LOC110259265, Uncharacterized protein in Sus scrofa

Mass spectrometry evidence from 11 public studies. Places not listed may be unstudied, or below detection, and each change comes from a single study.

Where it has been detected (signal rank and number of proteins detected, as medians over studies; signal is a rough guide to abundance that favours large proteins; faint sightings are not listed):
• ileum — rank 1000 of 3300 (1 study)
• IPEC-J2 cells (Sus scrofa with Salmonella enterica) — rank 830 of 2100 (1 study)
• duodenum — rank 1300 of 3500 (1 study)
• lung — rank 1600 of 4600 (1 study)
• IPEC-J2 cells — rank 1100 of 2000 (1 study)
• lung — rank 1700 of 4200 (2 studies, 1400 to 1900)
• pancreas — rank 2100 of 6000 (1 study)
• jejunum — rank 1800 of 3500 (1 study)
• lung lower lobe — rank 1800 of 3200 (1 study)
• anterior pituitary cells — rank 2600 of 6400 (1 study)
• liver — rank 2700 of 5600 (1 study)
• lung upper lobe — rank 2000 of 2900 (1 study)
• cerebral cortex — rank 2900 of 4600 (1 study)
• caudate nucleus — rank 3400 of 5100 (1 study)

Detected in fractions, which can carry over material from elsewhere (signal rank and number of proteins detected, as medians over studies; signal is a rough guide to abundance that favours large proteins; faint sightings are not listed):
• breast, decellularized extracellular matrix — rank 130 of 1300 (1 study)